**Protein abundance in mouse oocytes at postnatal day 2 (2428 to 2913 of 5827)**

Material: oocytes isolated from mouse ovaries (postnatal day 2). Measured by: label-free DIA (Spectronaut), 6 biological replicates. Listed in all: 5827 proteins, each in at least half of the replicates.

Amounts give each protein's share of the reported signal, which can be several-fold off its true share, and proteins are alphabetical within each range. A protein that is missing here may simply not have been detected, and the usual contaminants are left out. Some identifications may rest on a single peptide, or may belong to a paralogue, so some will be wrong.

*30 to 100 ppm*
RIKEN cDNA 0610012G03 gene (0610012G03Rik); RIKEN cDNA 8030462N17 gene (8030462N17Rik); UPF0688 protein C1orf174 homolog (A430005L14Rik); Alpha-aminoadipic semialdehyde synthase, mitochondrial (Aass); Cholesterol transporter ABCA5 (Abca5); Iron-sulfur clusters transporter ABCB7, mitochondrial (Abcb7); ATP-binding cassette sub-family F member 2 (Abcf2); Abl interactor 2 (Abi2); Tyrosine-protein kinase (Abl2); Isobutyryl-CoA dehydrogenase, mitochondrial (Acad8); Acyl-coenzyme A thioesterase 13 (Acot13); Lysophosphatidic acid phosphatase type 6 (Acp6); Actin-related protein 2 (Actr2); Double-stranded RNA-specific adenosine deaminase (Adar); Adhesion G-protein coupled receptor G1 (Adgrg1); ADP-ribosylhydrolase ARH3 (Adprs); Arf-GAP with GTPase, ANK repeat and PH domain-containing protein 1 (Agap1); S-adenosylhomocysteine hydrolase-like protein 1 (Ahcyl1); Ferroptosis suppressor protein 1 (Aifm2); Aldo-keto reductase family 1, member B10 (aldose reductase) (Akr1b10).
Aldo-keto reductase family 1, member C-like (Akr1cl); RAC-beta serine/threonine-protein kinase (Akt2); AKT-interacting protein (Aktip); Aldehyde dehydrogenase X, mitochondrial (Aldh1b1); Chitobiosyldiphosphodolichol beta-mannosyltransferase (Alg1); Probable RNA/DNA demethylase ALKBH6 (Alkbh6); Nuclear protein AMMECR1 (Ammecr1); Ankyrin repeat and KH domain-containing 1 (Ankhd1); Anillin (Anln); Annexin A5 (Anxa5); AP-2 complex subunit sigma (Ap2s1); AP-4 complex subunit beta-1 (Ap4b1); AP-4 complex subunit mu-1 (Ap4m1); Apoptotic protease-activating factor 1 (Apaf1); Adenine phosphoribosyltransferase (Aprt); ADP-ribosylation factor GTPase-activating protein 1 (Arfgap1); ADP-ribosylation factor-related protein 1 (Arfrp1); Rho GTPase-activating protein 12 (Arhgap12); Rho guanine nucleotide exchange factor 16 (Arhgef16); E3 ubiquitin-protein ligase ARIH2 (Arih2).
Actin-related protein 2/3 complex subunit 2 (Arpc2); ATPase family AAA domain-containing protein 3A (Atad3a); Ubiquitin-like protein ATG12 (Atg12); Autophagy-related protein 16-1 (Atg16l1); Aurora kinase C (Aurkc); BAR/IMD domain-containing adapter protein 2 (Baiap2); Barrier-to-autointegration factor (Banf1); B-cell CLL/lymphoma 7 protein family member A (Bcl7a); Protein BRICK1 (Brk1); eIF5-mimic protein 1 (Bzw2); Caprin-1 (Caprin1); Calpastatin (Cast); Coiled-coil and C2 domain-containing protein 1A (Cc2d1a); Coiled-coil domain-containing protein 110 (Ccdc110); Coiled-coil domain-containing protein 22 (Ccdc22); Coiled-coil domain-containing protein 43 (Ccdc43); Centrosomal protein CCDC61 (Ccdc61); Coiled-coil domain-containing protein 85C (Ccdc85c); Coiled-coil domain-containing protein 91 (Ccdc91); Cyclin-K (Ccnk).
Cyclin-L1 (Ccnl1); Hsp90 co-chaperone Cdc37-like 1 (Cdc37l1); Parafibromin (Cdc73); Cyclin-dependent kinase 9 (Cdk9); CUGBP Elav-like family member 1 (Celf1); Centromere-associated protein E (Cenpe); Centrosomal protein of 131 kDa (Cep131); Centrosomal protein of 55 kDa (Cep55); Ceramide synthase 6 (Cers6); Chromatin assembly factor 1 subunit B (Chaf1b); Chromosome alignment-maintaining phosphoprotein 1 (Champ1); Choline/ethanolamine kinase (Chkb); Cholesin (Chlsn); Charged multivesicular body protein 2b (Chmp2b); N-chimaerin (Chn1); Citron Rho-interacting kinase (Cit); C-type lectin domain family 12 member A (Clec12a); CAP-Gly domain-containing linker protein 1 (Clip1); Citramalyl-CoA lyase, mitochondrial (Clybl); Protein CMSS1 (Cmss1).
CCR4-NOT transcription complex subunit 10 (Cnot10); Protein canopy homolog 3 (Cnpy3); Conserved oligomeric Golgi complex subunit 1 (Cog1); Conserved oligomeric Golgi complex subunit 3 (Cog3); Conserved oligomeric Golgi complex subunit 6 (Cog6); Collagen alpha-6(VI) chain (Col6a6); COMM domain-containing protein 3 (Commd3); COMM domain-containing protein 6 (Commd6); COMM domain-containing protein 8 (Commd8); Atypical kinase COQ8A, mitochondrial (Coq8a); Coactosin-like protein (Cotl1); Carboxypeptidase A1 (Cpa1); Cleavage and polyadenylation specificity factor subunit 2 (Cpsf2); Cleavage and polyadenylation specificity factor subunit 4 (Cpsf4); Cysteine sulfinic acid decarboxylase (Csad); CST complex subunit CTC1 (Ctc1); Catenin alpha-1 (Ctnna1); Catenin beta-1 (Ctnnb1); CTP synthase 2 (Ctps2); Cytochrome b5 (Cyb5a).
Cholesterol 24-hydroxylase (Cyp46a1); Lipoamide acyltransferase component of branched-chain alpha-keto acid dehydrogenase complex, mitochondrial (Dbt); DDB1- and CUL4-associated factor 7 (Dcaf7); Dynactin subunit 4 (Dctn4); Dynactin subunit 6 (Dctn6); L-xylulose reductase (Dcxr); Probable ATP-dependent RNA helicase DDX20 (Ddx20); Probable ATP-dependent RNA helicase DDX41 (Ddx41); Protein DEK (Dek); DENN domain-containing protein 10 (Dennd10); DENN domain-containing protein 1A (Dennd1a); DENN domain-containing protein 3 (Dennd3); Derlin-2 (Derl2); Dihydroorotate dehydrogenase (quinone), mitochondrial (Dhodh); Dehydrogenase/reductase SDR family member 1 (Dhrs1); ATP-dependent RNA helicase DHX30 (Dhx30); ATP-dependent DNA/RNA helicase DHX36 (Dhx36); Dimethyladenosine transferase (Dimt1); DnaJ homolog subfamily C member 21 (Dnajc21); DnaJ homolog subfamily C member 24 (Dnajc24).
DnaJ homolog subfamily C member 9 (Dnajc9); Dedicator of cytokinesis protein 6 (Dock6); Dedicator of cytokinesis protein 7 (Dock7); Deoxyhypusine hydroxylase (Dohh); Desmoplakin (Dsp); D-aminoacyl-tRNA deacylase 2 (Dtd2); Dual specificity protein phosphatase (Dusp9); Enoyl-CoA hydratase domain-containing protein 3, mitochondrial (Echdc3); Egl nine homolog 1 (Egln1); EH domain-containing protein 3 (Ehd3); EH domain-containing protein 4 (Ehd4); Translation initiation factor eIF2B subunit alpha (Eif2b1); Endosome/lysosome-associated apoptosis and autophagy regulator family member 2 (Elapor2); RNA polymerase II elongation factor ELL (Ell); Engulfment and cell motility protein 2 (Elmo2); Elongin-A (Eloa); Elongator complex protein 6 (Elp6); ER membrane protein complex subunit 10 (Emc10); ER membrane protein complex subunit 4 (Emc4); Endonuclease G, mitochondrial (Endog).
Ectonucleoside triphosphate diphosphohydrolase 6 (Entpd6); E1A-binding protein p400 (Ep400); Epidermal growth factor receptor kinase substrate 8 (Eps8); Endoplasmic reticulum-Golgi intermediate compartment protein 3 (Ergic3); Endoplasmic reticulum lectin 1 (Erlec1); Erlin-2 (Erlin2); Endoplasmic reticulum metallopeptidase 1 (Ermp1); Separin (Espl1); Exonuclease 3'-5' domain-containing protein 2 (Exd2); Exosome complex component RRP4 (Exosc2); Exosome complex component RRP41 (Exosc4); Exosome complex component RRP45 (Exosc9); Ezrin (Ezr); Fas apoptotic inhibitory molecule 1 (Faim); Family with sequence similarity 98, member C (Fam98c); FERM, ARHGEF and pleckstrin domain-containing protein 1 (Farp1); F-box and WD-40 domain protein 21 (Fbxw21); F-box and WD-40 domain protein 22 (Fbxw22); Squalene synthase (Fdft1); Fermitin family homolog 2 (Fermt2).
FIGNL1-interacting regulator of recombination and mitosis (Firrm); Filamin-B (Flnb); Protein farnesyltransferase subunit beta (Fntb); Forkhead box protein O3 (Foxo3); Fucose-1-phosphate guanylyltransferase (Fpgt); Protein FRG1 (Frg1); GDP-fucose protein O-fucosyltransferase 4 (Fut11); N-acetylgalactosamine kinase (Galk2); Polypeptide N-acetylgalactosaminyltransferase 12 (Galnt12); GRIP and coiled-coil domain-containing protein 2 (Gcc2); Golgi to ER traffic protein 4 homolog (Get4); FAD-linked sulfhydryl oxidase ALR (Gfer); ADP-ribosylation factor-binding protein GGA3 (Gga3); PDZ domain-containing protein GIPC1 (Gipc1); Cytochrome c oxidase assembly protein COX16 homolog, mitochondrial (Gm20498); Mannose-1-phosphate guanylyltransferase regulatory subunit alpha (Gmppa); Nucleolar GTP-binding protein 2 (Gnl2); N-acetylglucosamine-6-sulfatase (Gns); Golgin subfamily A member 5 (Golga5); Golgi-associated PDZ and coiled-coil motif-containing protein (Gopc).
Glycogen synthase kinase-3 beta (Gsk3b); Glutathione S-transferase theta-2 (Gstt2); Transcription initiation factor IIA subunit 2 (Gtf2a2); General transcription factor IIH subunit 2 (Gtf2h2); General transcription factor II-I (Gtf2i); GTP-binding protein 4 (Gtpbp4); Glycogenin (Gyg); Histone H1.4 (H1-4); Very-long-chain (3R)-3-hydroxyacyl-CoA dehydratase 3 (Hacd3); Hydroxyacylglutathione hydrolase, mitochondrial (Hagh); HAUS augmin-like complex subunit 5 (Haus5); HBS1-like protein (Hbs1l); 5'-deoxynucleotidase HDDC2 (Hddc2); Guanosine-3',5'-bis(diphosphate) 3'-pyrophosphohydrolase MESH1 (Hddc3); HEAT repeat-containing protein 6 (Heatr6); Probable E3 ubiquitin-protein ligase HERC4 (Herc4); 3-hydroxyisobutyryl-CoA hydrolase, mitochondrial (Hibch); Protein Hikeshi (Hikeshi); Protein Hook homolog 1 (Hook1); Inositol-1-monophosphatase (Impa1).
Integrator complex subunit 5 (Ints5); Integrator complex subunit 8 (Ints8); Importin-9 (Ipo9); IQ calmodulin-binding motif-containing protein 1 (Iqcb1); Interferon regulatory factor 3 (Irf3); Junction plakoglobin (Jup); Lysine-specific demethylase 3B (Kdm3b); Alpha-ketoglutarate dehydrogenase component 4 (Kgd4); Kinesin-like protein KIF3A (Kif3a); KIF-binding protein (Kifbp); Kelch-like protein 22 (Klhl22); Laminin subunit alpha-2 (Lama2); Laminin subunit beta-1 (Lamb1); Laminin subunit gamma-2 (Lamc2); Ragulator complex protein LAMTOR2 (Lamtor2); Ribosomal biogenesis protein LAS1L (Las1l); LIM and SH3 domain protein 1 (Lasp1); Legumain (Lgmn); Protein LLP homolog (Llph); VIP36-like protein (Lman2l).
Lipoma-preferred partner homolog (Lpp); Leucine-rich repeat and calponin homology domain-containing protein 4 (Lrch4); Volume-regulated anion channel subunit LRRC8E (Lrrc8e); Cell growth-regulating nucleolar protein (Lyar); Alpha-mannosidase 2C1 (Man2c1); Amine oxidase [flavin-containing] A (Maoa); MAPK-interacting and spindle-stabilizing protein-like (Mapk1ip1l); Stress-activated protein kinase JNK (Mapk8); Target of rapamycin complex 2 subunit MAPKAP1 (Mapkap1); Meiosis regulator and mRNA stability factor 1 (Marf1); MAP/microtubule affinity-regulating kinase 3 (Mark3); MARVEL domain-containing protein 2 (Marveld2); Methylmalonyl-CoA epimerase, mitochondrial (Mcee); Protein MEMO1 (Memo1); 7SK snRNA methylphosphate capping enzyme (Mepce); Mitochondrial fission factor (Mff); Malectin (Mlec); Myeloid leukemia factor 2 (Mlf2); Malonyl-CoA decarboxylase, mitochondrial (Mlycd); ER membrane protein complex subunit 5 (Mmgt1).
Mannosyl-oligosaccharide glucosidase (Mogs); Protein MON2 homolog (Mon2); M-phase phosphoprotein 6 (Mphosph6); Large ribosomal subunit protein uL1m (Mrpl1); Large ribosomal subunit protein uL14m (Mrpl14); Large ribosomal subunit protein uL15m (Mrpl15); Large ribosomal subunit protein bL21m (Mrpl21); Large ribosomal subunit protein uL22m (Mrpl22); Large ribosomal subunit protein uL3m (Mrpl3); Large ribosomal subunit protein mL39 (Mrpl39); Large ribosomal subunit protein uL4m (Mrpl4); Large ribosomal subunit protein mL40 (Mrpl40); Large ribosomal subunit protein uL29m (Mrpl47); Large ribosomal subunit protein mL51 (Mrpl51); Small ribosomal subunit protein uS11m (Mrps11); Small ribosomal subunit protein uS15m (Mrps15); Small ribosomal subunit protein uS2m (Mrps2); Myocardin-related transcription factor A (Mrtfa); Myocardin-related transcription factor B (Mrtfb); Moesin (Msn).
Phosphatidylinositol-3-phosphate phosphatase MTMR7 (Mtmr7); Diphosphomevalonate decarboxylase (Mvd); Mevalonate kinase (Mvk); Myosin-14 (Myh14); Unconventional myosin-Id (Myo1d); Unconventional myosin-Ie (Myo1e); N-alpha-acetyltransferase 10 (Naa10); N-alpha-acetyltransferase 20 (Naa20); N-acetylated-alpha-linked acidic dipeptidase 2 (Naalad2); SH2/SH3 adapter protein Nck1 (Nck1); Nuclear receptor coactivator 5 (Ncoa5); NADH dehydrogenase [ubiquinone] 1 beta subcomplex subunit 7 (Ndufb7); Endonuclease 8-like 2 (Neil2); NF-kappa-B inhibitor beta (Nfkbib); Nuclear transcription factor Y subunit gamma (Nfyc); Nucleoside diphosphate kinase B (Nme2); Nucleolar complex protein 2 homolog (Noc2l); Nucleoporin p58/p45 (Nup58); Nuclear pore complex protein Nup85 (Nup85); Oocyte-specific homeobox protein 1 (Obox1).
Olfactory receptor (Olfr1122); Optic atrophy 3 protein homolog (Opa3); Origin recognition complex subunit 4 (Orc4); ORM1-like protein 3 (Ormdl3); Protein OS-9 (Os9); Succinyl-CoA:3-ketoacid coenzyme A transferase 1, mitochondrial (Oxct1); Putative monooxygenase p33MONOX (P33monox); Poly(A) polymerase alpha (Papola); Poly(A)-specific ribonuclease PARN (Parn); Ethanolamine-phosphate cytidylyltransferase (Pcyt2); Programmed cell death protein 10 (Pdcd10); Protein RRP5 homolog (Pdcd11); Programmed cell death protein 2 (Pdcd2); Programmed cell death protein 6 (Pdcd6); Retinal rod rhodopsin-sensitive cGMP 3',5'-cyclic phosphodiesterase subunit delta (Pde6d); Sister chromatid cohesion protein PDS5 homolog A (Pds5a); Xaa-Pro dipeptidase (Pepd); Profilin-2 (Pfn2); Phosphatase and actin regulator 4 (Phactr4); PIH1 domain-containing protein 1 (Pih1d1).
Phosphatidylinositol 3-kinase regulatory subunit alpha (Pik3r1); Phosphatidylinositol transfer protein alpha isoform (Pitpna); 1-phosphatidylinositol 4,5-bisphosphate phosphodiesterase gamma-1 (Plcg1); Plastin-3 (Pls3); Patatin-like phospholipase domain-containing protein 6 (Pnpla6); DNA polymerase delta subunit 3 (Pold3); DNA polymerase epsilon subunit 3 (Pole3); DNA-directed RNA polymerase I subunit RPA49 (Polr1e); Suppressor of SWI4 1 homolog (Ppan); Peptidyl-prolyl cis-trans isomerase B (Ppib); Inositol hexakisphosphate and diphosphoinositol-pentakisphosphate kinase 2 (Ppip5k2); Protein phosphatase methylesterase 1 (Ppme1); Serine/threonine-protein phosphatase 2A catalytic subunit alpha isoform (Ppp2ca); Serine/threonine-protein phosphatase 2A 55 kDa regulatory subunit B alpha isoform (Ppp2r2a); Peptidylprolyl isomerase domain and WD repeat-containing protein 1 (Ppwd1); cAMP-dependent protein kinase catalytic subunit alpha (Prkaca); Protein kinase C delta type (Prkcd); DNA-dependent protein kinase catalytic subunit (Prkdc); U4/U6 small nuclear ribonucleoprotein Prp4 (Prpf4); Protein PRRC2A (Prrc2a).
Prostamide/prostaglandin F synthase (Prxl2b); Prosaposin (Psap); Proteasome subunit beta type-5 (Psmb5); L-seryl-tRNA(Sec) kinase (Pstk); Prostaglandin reductase-3 (Ptgr3); Tyrosine-protein phosphatase non-receptor type 18 (Ptpn18); Tyrosine-protein phosphatase non-receptor type 6 (Ptpn6); Peptidyl-tRNA hydrolase 2, mitochondrial (Ptrh2); Pseudouridylate synthase 1 homolog (Pus1); tRNA pseudouridine synthase Pus10 (Pus10); Pyrroline-5-carboxylate reductase 1, mitochondrial (Pycr1); UPF0711 protein C18orf21 homolog (Q5XFZ0); KH domain-containing RNA-binding protein QKI (Qki); Ras-related protein Rab-27A (Rab27a); Rab3 GTPase-activating protein catalytic subunit (Rab3gap1); Rab3 GTPase-activating protein non-catalytic subunit (Rab3gap2); Ras-related protein Rab-8A (Rab8a); RAF proto-oncogene serine/threonine-protein kinase (Raf1); RNA-binding protein Raly (Raly); E3 SUMO-protein ligase RanBP2 (Ranbp2).
Rap1 GTPase-GDP dissociation stimulator 1 (Rap1gds1); RNA binding protein fox-1 homolog 2 (Rbfox2); Reticulocalbin-2 (Rcn2); RE1-silencing transcription factor (Rest); Telomere-associated protein RIF1 (Rif1); Regulator of microtubule dynamics protein 1 (Rmdn1); Required for meiotic nuclear division protein 1 homolog (Rmnd1); E3 ubiquitin-protein ligase RMND5A (Rmnd5a); RING finger protein 214 (Rnf214); RING-box protein 2 (Rnf7); Ribonuclease P protein subunit p30 (Rpp30); Regulation of nuclear pre-mRNA domain-containing protein 1A (Rprd1a); Pseudouridylate synthase RPUSD2 (Rpusd2); Ras-related protein R-Ras (Rras); Ribosomal RNA processing protein 1 homolog A (Rrp1); U3 small nucleolar RNA-interacting protein 2 (Rrp9); Ras suppressor protein 1 (Rsu1); Serine--tRNA ligase, mitochondrial (Sars2); Secretory carrier-associated membrane protein (Scamp3); Secretory carrier-associated membrane protein 4 (Scamp4).
Saccharopine dehydrogenase-like oxidoreductase (Sccpdh); Vesicle-trafficking protein SEC22a (Sec22a); Protein transport protein Sec23B (Sec23b); Selenide, water dikinase 1 (Sephs1); Swi5-dependent recombination DNA repair protein 1 homolog (Sfr1); Sideroflexin-2 (Sfxn2); Endophilin-B1 (Sh3glb1); Protein Shroom2 (Shroom2); Shootin-1 (Shtn1); Solute carrier family 12 member 7 (Slc12a7); Solute carrier family 12 member 9 (Slc12a9); Brain mitochondrial carrier protein 1 (Slc25a14); Mitoferrin-2 (Slc25a28); Y+L amino acid transporter 2 (Slc7a6); Sodium/hydrogen exchanger 6 (Slc9a6); STE20-like serine/threonine-protein kinase (Slk); Mothers against decapentaplegic homolog 4 (Smad4); SWI/SNF-related matrix-associated actin-dependent regulator of chromatin subfamily B member 1 (Smarcb1); Synaptosomal-associated protein 23 (Snap23); Beta-2-syntrophin (Sntb2).
Protein SON (Son); Sortilin (Sort1); Son of sevenless homolog 1 (Sos1); Signal peptidase complex subunit 1 (Spcs1); Spindle and centriole-associated protein 1 (Spice1); Spindlin-4 (Spin4); Sepiapterin reductase (Spr); SPRY domain-containing protein 7 (Spryd7); Spectrin alpha chain, non-erythrocytic 1 (Sptan1); Steroid receptor RNA activator 1 (Sra1); Proto-oncogene tyrosine-protein kinase Src (Src); SRSF protein kinase 2 (Srpk2); Translocon-associated protein subunit gamma (Ssr3); Double-stranded RNA-binding protein Staufen homolog 2 (Stau2); Serine/threonine-protein kinase 38 (Stk38); Striatin-interacting protein 1 (Strip1); Steryl-sulfatase (Sts); Syntaxin-16 (Stx16); STAGA complex 65 subunit gamma (Supt7l); Surfeit locus protein 1 (Surf1).
Switch-associated protein 70 (Swap70); Synaptonemal complex protein 2-like (Sycp2l); Translational activator of cytochrome c oxidase 1 (Taco1); Transcription initiation factor TFIID subunit 10 (Taf10); TAF15 RNA polymerase II, TATA box binding protein (TBP)-associated factor (Taf15); Transcription initiation factor TFIID subunit 7 (Taf7); Serine/threonine-protein kinase TAO1 (Taok1); TBC1 domain family member 13 (Tbc1d13); TBC1 domain family member 25 (Tbc1d25); TBC1 domain family member 9B (Tbc1d9b); Transcription elongation factor A protein 1 (Tcea1); T-cell leukemia/lymphoma protein 1A (Tcl1a); Treacle protein (Tcof1); Testis expressed gene 13 (Tex13b); Dimethyladenosine transferase 1, mitochondrial (Tfb1m); Transcription factor Dp-1 (Tfdp1); Transferrin receptor protein 1 (Tfrc); THO complex subunit 5 homolog (Thoc5); tRNA (guanine(6)-N(2))-methyltransferase THUMP3 (Thumpd3); Fructose-2,6-bisphosphatase TIGAR (Tigar).
Mitochondrial import inner membrane translocase subunit Tim10 B (Timm10b); Putative mitochondrial import inner membrane translocase subunit Tim8 A-B (Timm8a2); Transmembrane protein 205 (Tmem205); Cell cycle control protein 50A (Tmem30a); Transmembrane protein 70, mitochondrial (Tmem70); Proton-transporting V-type ATPase complex assembly regulator TMEM9 (Tmem9); Thymosin beta (Tmsb15b2); EKC/KEOPS complex subunit Tp53rkb (Tp53rkb); Tropomyosin alpha-1 chain (Tpm1); Tropomyosin beta chain (Tpm2); TraB domain-containing protein (Trabd); Trafficking protein particle complex subunit 10 (Trappc10); Transcription intermediary factor 1-alpha (Trim24); tRNA methyltransferase 10 homolog A (Trmt10a); Transient receptor potential cation channel subfamily M member 7 (Trpm7); Tuberin (Tsc2); Pre-rRNA-processing protein TSR1 homolog (Tsr1); Tetratricopeptide repeat protein 1 (Ttc1); Tetratricopeptide repeat protein 33 (Ttc33); Tetratricopeptide repeat protein 38 (Ttc38).
Tetratricopeptide repeat protein 39B (Ttc39b); Tubulin beta-6 chain (Tubb6); Gamma-tubulin complex component 2 (Tubgcp2); Speckle targeted PIP5K1A-regulated poly(A) polymerase (Tut1); Thioredoxin domain-containing protein 5 (Txndc5); Ubiquitin-like modifier-activating enzyme 5 (Uba5); (E3-independent) E2 ubiquitin-conjugating enzyme UBE2O (Ube2o); Ubiquitin-conjugating enzyme E2 W (Ube2w); Ubiquitin-protein ligase E3A (Ube3a); Ubiquitin-like protein 7 (Ubl7); E3 ubiquitin-protein ligase UBR3 (Ubr3); Ufm1-specific protease 2 (Ufsp2); UDP-glucose:glycoprotein glucosyltransferase 1 (Uggt1); Protein unc-45 homolog A (Unc45a); Ubiquinol-cytochrome c reductase complex assembly factor 1 (Uqcc1); Ubiquitin carboxyl-terminal hydrolase 15 (Usp15); Ubiquitin carboxyl-terminal hydrolase 16 (Usp16); Ubiquitin carboxyl-terminal hydrolase 39 (Usp39); Ubiquitin carboxyl-terminal hydrolase 40 (Usp40); U3 small nucleolar RNA-associated protein 15 homolog (Utp15).
Valine--tRNA ligase, mitochondrial (Vars2); Protein N-lysine methyltransferase METTL21D (Vcpkmt); Non-selective voltage-gated ion channel VDAC1 (Vdac1); Vacuolar protein sorting-associated protein 26B (Vps26b); Vacuolar protein sorting-associated protein 37C (Vps37c); Serine/threonine-protein kinase VRK1 (Vrk1); WASH complex subunit 3 (Washc3); Ribosome biogenesis protein WDR12 (Wdr12); pre-mRNA 3' end processing protein WDR33 (Wdr33); WD repeat-containing protein 43 (Wdr43); WD repeat-containing protein 7 (Wdr7); WD repeat-containing protein 76 (Wdr76); WD repeat-containing protein 90 (Wdr90); WD repeat-containing protein 91 (Wdr91); WD and tetratricopeptide repeats protein 1 (Wdtc1); WD repeat domain phosphoinositide-interacting protein 2 (Wipi2); Xaa-Pro aminopeptidase 3 (Xpnpep3); YLP motif-containing protein 1 (Ylpm1); Threonylcarbamoyl-AMP synthase (Yrdc); YTH domain-containing protein 1 (Ythdc1).
Zinc finger C2HC domain-containing protein 1A (Zc2hc1a); Zinc finger CCCH domain-containing protein 14 (Zc3h14); AN1-type zinc finger protein 2B (Zfand2b); Zinc finger FYVE domain-containing protein 21 (Zfyve21); Zinc finger protein 512 (Znf512); Zona pellucida sperm-binding protein 1 (Zp1).